== PE O-17:0_22:6 ==

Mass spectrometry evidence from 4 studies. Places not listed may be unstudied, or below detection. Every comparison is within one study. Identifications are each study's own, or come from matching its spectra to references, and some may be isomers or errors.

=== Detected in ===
• basal ganglia (Mus musculus) [2 studies]
• cerebellum (Mus musculus) [2 studies]
• cerebral cortex (Mus musculus) [2 studies]
• hippocampus (Mus musculus) [2 studies]
• hypothalamus (Mus musculus) [2 studies]
• medulla (Mus musculus) [2 studies]
• midbrain (Mus musculus) [2 studies]
• olfactory bulb (Mus musculus) [2 studies]
• pons (Mus musculus) [2 studies]
• thalamus (Mus musculus) [2 studies]
• whole body (Haemonchus contortus) [1 study]
• tongue (Homo sapiens) [1 study]

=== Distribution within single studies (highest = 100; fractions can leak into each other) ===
• Mus musculus: hippocampus 100, hypothalamus 100, midbrain 89, cerebral cortex 82, down to olfactory bulb 47

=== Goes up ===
• cerebral cortex of male and female C57BL/6NCrl mice | 16 weeks vs 3 weeks old | 1.9x (n=16)

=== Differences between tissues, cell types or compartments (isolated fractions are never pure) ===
• brain regions of 92-week-old wild-type C57BL/6N mice | olfactory bulb vs cerebral cortex | 1.6x lower (n=15)